## Urinary metabolites of Sprague-Dawley rats on a low-salt diet (C18 LC-MS, negative mode)

Overnight urine was collected from adult Sprague-Dawley rats fed a 0.4% NaCl diet. The rats had been instrumented with renal blood flow probes and arterial and renal venous catheters. Metabolites were extracted with cold methanol, acetonitrile and water and analysed by reversed-phase liquid chromatography with negative-mode electrospray mass spectrometry.

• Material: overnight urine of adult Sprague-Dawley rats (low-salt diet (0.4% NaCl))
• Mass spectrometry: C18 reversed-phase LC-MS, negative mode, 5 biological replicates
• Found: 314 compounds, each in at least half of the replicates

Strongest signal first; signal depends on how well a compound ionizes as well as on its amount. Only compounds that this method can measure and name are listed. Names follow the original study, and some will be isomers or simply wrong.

1. p-Cresol sulfate
2. Indoxyl sulfate
3. Phenylacetylglycine
4. 4-Acetamidobenzoic acid
5. Citric acid
6. Citraconic acid
7. Trehalose
8. Xylulosonic acid
9. Ferulic acid 4-sulfate
10. 4-Hydroxymethylbenzoic acid
11. Ethylmalonic acid
12. Azelaic acid
13. Pantothenic acid
14. Isovalerylglycine
15. 3-Sulfooxyphenylacetic acid
16. Nicotinuric acid
17. Threonic acid
18. Isovalerylglutamic acid
19. Methylsuccinic acid
20. N-Acetylnorvaline
21. Guaiacol sulfate
22. 5-Hydantoinpropionic acid
23. N-Acetylaminohexanoic acid
24. MHPG
25. 3-(4-Hydroxyphenyl)propionic acid
26. Phenylalanine
27. N-Isobutyrylglycine
28. Erythrose
29. 2-Oxoglutaric acid
30. 2-Deoxyribonic acid
31. Pyrogallol-2-O-sulphate
32. Asn-Val
33. 3-Phenyllactic acid
34. Pentose
35. Gluconic acid
36. 3-Isopropenylpentanedioic acid
37. Porphobilinogen
38. beta-Leucine
39. Cyclopentylacetic acid
40. 3-Methylglutaric acid
41. Xylenesulfonic acid
42. Lactoylmethionine
43. Benzoic acid
44. N-(1H-Pyrrol-2-ylcarbonyl)glycine
45. Pyruvic acid
46. Malic acid
47. 2-Aminoadipic acid
48. N-Acetylmethionine
49. Taurine
50. Succinic semialdehyde
51. Lactic acid
52. 4-Ethyl-2-methoxyphenyl sulfate
53. Glyceric acid
54. N-Acetyl-LL-2,6-diaminopimelic acid
55. 3-Hydroxybutyric acid
56. 6-Deoxy-3-O-methyl-beta-D-galactopyranose
57. 2-Methylbenzoic acid
58. 4-Hydroxyphenyllactic acid
59. Hydroxymethoxybenzoic acid sulfate
60. Mevalonic acid
61. Indoxyl glucuronide
62. 1,5-Anhydro-D-erythro-hexo-2,3-diulose
63. 2-Furoylglycine
64. Aminohippuric acid
65. 3-Formylsalicylic acid
66. 2-Aminosuberic acid
67. 3-Octenedioic acid
68. (5-Benzyl-3,6-dioxo-2-piperazinyl)acetic acid
69. Triacetic acid
70. 3-Hydroxysebacic acid
71. Glutamic acid
72. 3-Oxooctanoic acid
73. 1-Thio-beta-D-glucopyranose
74. Indolelactic acid
75. Diacetyl
76. Sulfuric acid
77. N6-Threonylcarbamoyladenosine
78. Orotic acid
79. Tryptophan
80. 9-Oxononanoic acid
81. 3-Methylcrotonylglycine
82. Phenylacetylglutamic acid
83. Homovanillic acid
84. 2-Hydroxyglutaric acid
85. Salicyluric acid
86. 4-Coumaric acid sulfate
87. 3-Heptenoylglycine
88. 6-Hydroxycaproic acid
89. Monomethyl phthalate
90. Sulfosalicylic acid
91. Gluconolactone
92. 3-Hydroxymandelic acid
93. Deoxypentose
94. N-Acetylcitrulline
95. Capryloylglycine
96. Pro-Tyr
97. N-Acetyl-S-2-hydroxyethylcysteine
98. Validone
99. Suberic acid
100. N-6,7-Octadienoylglycine
101. 3-Butene-1,2,3-tricarboxylic acid
102. 5-Aminolevulinic acid
103. 2-Methylcitric acid
104. 4-Hydroxybenzaldehyde
105. Phenylacetylglutamine
106. Cyclohexanecarboxylic acid
107. N-Acetylcysteine
108. cis-4-Decenedioic acid
109. Cholic acid
110. Phenylacetylaspartic acid
111. 4-Phenolsulfonic acid
112. Tauropine
113. Phenylpyruvic acid
114. 10-Hydroxy-2-decenoic acid
115. Diethyl tartrate
116. N2-Succinylglutamic acid 5-semialdehyde
117. Adipic acid
118. 9,12,13-Trihydroxy-15-octadecenoic acid
119. 3-Hydroxy-3-methylglutaric acid
120. Isovanillic acid
121. N-Acetyl-Ala-Ala-Ala-methylester
122. 5-Decenedioic acid
123. Aconitic acid
124. 7-Mercaptoheptanoylthreonine
125. Methyl O-sulfo-tyrosinate
126. 2-Ethyladipic acid
127. 2-Acetamido-6-oxopimelic acid
128. 2-Hydroxyhippuric acid
129. Nonanoic acid
130. Octenedioic acid
131. Cladinose
132. 7-Ketodeoxycholic acid
133. Hydroxycitric acid
134. Hydroxycaproic acid
135. O-Succinylhomoserine
136. N-Acetylglutamic acid
137. Butyl lactate
138. Mandelic acid
139. 2-Methoxy-4-(2-oxiranylmethyl)phenyl sulfate
140. N-Formylmethionine
141. 1-(3-Furyl)-1,4-pentanediol
142. 4-Ethyl-2-hydroxy-6-methoxyphenyl sulfate
143. Quinolinic acid
144. 3-(5'-Methylthio)pentylmalic acid
145. Acexamic acid
146. N-Acetylaspartylglutamic acid
147. 10-Oxodecanoic acid
148. N-Acetylgalactosamine 4-sulfate
149. Glu-Val
150. gamma-Glutamylleucine
151. 4-Ethyl-2,6-dihydroxyphenyl sulfate
152. N-Acetylphenylalanine
153. 2-Amino-2,3,7-trideoxy-D-lyxo-hept-6-ulosonic acid
154. 3,7-Dimethyl-6-octene-1,2,3,8-tetrol
155. Isethionic acid
156. 4-Phosphoerythronic acid
157. 3-Sulfooxybutanoic acid
158. 2,2-Dimethylsuccinic acid
159. 2-Furoic acid
160. 4-Oxo-2-propylpentanoic acid
161. Traumatic acid
162. Trp-Pro
163. Proacacipetalin
164. Vanillyl alcohol
165. 1-(3,5-Dihydroxyphenyl)-12-hydroxy-2-tridecanyl acetate
166. 4-(2-Aminophenyl)-2,4-dioxobutanoic acid
167. Erythritol
168. 3-Methylazelaic acid
169. N-Propionylmethionine
170. 8-Hydroxyoctanoic acid
171. Sebacic acid
172. 10-Hydroxydecanoic acid
173. Hexitol
174. N-(3-Carboxypropanoyl)-5-hydroxynorvaline
175. 2-Oxoglutaramic acid
176. 3-Hydroxyheptanoic acid
177. Linamarin
178. 3,5-Dihydroxybenzoic acid
179. 2-Acetamido-4-aminobutanoic acid
180. Pentahomomethionine
181. 3-Hydroxyoctanoic acid
182. 6-Aminonicotinic acid
183. Hexose
184. Phenol
185. (2R)-7-Methoxy-3-oxo-3,4-dihydro-2H-1,4-benzoxazin-2-yl beta-D-glucopyranoside
186. Alanylglutamic acid
187. Ascorbic acid
188. Hydroxyacrylic acid
189. Naringenin
190. gamma-Glutamyl phosphate
191. N-4-Hydroxyphenylacetylglutamic acid
192. Phenylacetic acid
193. 4a,5-Dihydroriboflavin
194. Juvenile hormone III acid diol
195. 5-Hydroxyvalproic acid
196. N-Methylglutamine
197. Xylitol
198. 2-Hydroxysebacic acid
199. 2-Hydroxy-1,2-diphenylethyl sulfate
200. 5-Hydroxydecanedioic acid
201. Leucine
202. Crotonic acid
203. Dodecanedioic acid
204. 2-Hydroxy-6-keto-2,4-heptadienoic acid
205. 5,8,12-Trihydroxy-2-oxododecanoic acid
206. 2-(2,4-Dihydroxyphenyl)-2-oxoacetic acid
207. 2-Isopropylmaleic acid
208. Glucuronic acid
209. Glu-Met
210. 3-Methyladipic acid
211. 2H-1,4-Benzoxazin-3(4H)-one
212. Tartaric acid
213. Lactose
214. Acetylarginine
215. (3-Hydroxybenzyl)malonic acid
216. Guaietolin
217. gamma-Glutamyl-N5-acetylornithine
218. 3,5-Dimethoxybenzoic acid
219. 2-Benzyl-2-hydroxysuccinic acid
220. 2,4-Dimethylpimelic acid
221. 4-Hydroxythreonine
222. 5-Acetamidopentanoic acid
223. Heterodendrin
224. Ferulic acid
225. Ribulose 5-phosphate
226. 3-Hydroxy-2-methylpyridine
227. 1-O-(4-Indol-3-ylbutanoyl)-beta-D-glucopyranose
228. Protocatechuic acid
229. Zingerol
230. 3-(1-Hydroxy-2-buten-2-yl)pentanedioic acid
231. Heptanoic acid
232. Erythritol 4-phosphate
233. 2-Ethylglutaric acid
234. N-Acetyltryptophan
235. 3-Hydroxysuberic acid
236. (Ac)2-Lys-D-Ala
237. 8-Amino-7-oxononanoic acid
238. Salicylic acid
239. 10-Oxo-8-decenoic acid
240. N-Acetylhistidine
241. 6-Oxohexanoic acid
242. 4-(5,6-Dihydroxy-6-methyl-1-hepten-2-yl)-1-methyl-1,2-cyclohexanediol
243. p-Cresol
244. 3,3-Dimethylglutaric acid
245. 4-Methylcatechol
246. 2-Methoxybenzoic acid
247. 10-Hydroxy-8-decenoic acid
248. Succinylacetone
249. Phenylbutyric acid
250. Coenzyme F420-1
251. N-Acetylleucylleucine
252. N-Acetyl-2-amino-4-phenylbutanoic acid
253. Norepinephrine sulfate
254. 2-Isopropylmalic acid
255. N-Acetylleucine
256. Vanillyllactic acid
257. 6-Hydroxy-2-oxohexanoic acid
258. Sinapaldehyde glucoside
259. 3-tert-Butyladipic acid
260. Mesalamine
261. 4-Hydroxynonenal
262. Aspartyl-phenylalanine
263. Gentisic acid
264. 3-(3-Methoxy-4-sulfooxyphenyl)propanoic acid
265. 2,2-Bis(hydroxymethyl)propionic acid
266. Methyl 3-(3,4-dihydroxyphenyl)-2-hydroxypropanoate
267. Vanillin
268. 2-Butoxyacetic acid
269. Succinic acid
270. 3-Phosphoglyceric acid
271. 2-Amino-9,10-epoxy-8-oxodecanoic acid
272. Glycocholic acid
273. 10-Undecenoic acid
274. Threonylleucine
275. Glutathione disulfide
276. Methyl 3-hydroxyhexanoate
277. Glycerol 3-phosphate
278. p-Coumaric acid
279. Resolvin E1
280. 6-Methoxysalicylic acid
281. 2-O-(6-Phosphono-alpha-D-mannosyl)-D-glyceric acid
282. Glucoerucin
283. 2-Hydroxybenzyl alcohol
284. N2-Succinyl-citrulline
285. Prostaglandin E2
286. 3-Hydroxytetradecanedioic acid
287. N-Pentanoylphenylalanine
288. 12-Hydroxylauric acid
289. Phenylethyl alcohol
290. Prostaglandin B1
291. 3-Hydroxymethylphenol
292. Leucyl-Leucine
293. 8-Hydroxy-5,6-octadienoic acid
294. 2-Hydroxy-4-(methylthio)butanoic acid
295. 3-Oxododecanoic acid
296. Lysine
297. Prostaglandin F1alpha
298. 5-Phenylvaleric acid
299. Glutaric acid
300. 8-iso-15-keto-PGF2beta
301. 9(S)-HpOTrE
302. Glutamyl-leucine
303. 13,14-Dihydro-15-keto-PGJ2
304. Olivetolic acid
305. Leucyltryptophan
306. 1-Octen-3-ol
307. 3-Hydroxyundecanoic acid
308. Misoprostol acid
309. Linoelaidic acid
310. FMN
311. Leucyl-Valine
312. Matairesinol
313. Naringenin 5-glucoside
314. S-(Formylmethyl)glutathione

Sulfated and glycine-conjugated aromatic compounds lead the list: p-cresol sulfate, indoxyl sulfate and phenylacetylglycine come from gut bacterial metabolism of tyrosine, tryptophan and phenylalanine, followed by host conjugation in the liver. Citric acid, a major urinary organic anion, also ranks high. Names come from automated database matching and should be treated as putative.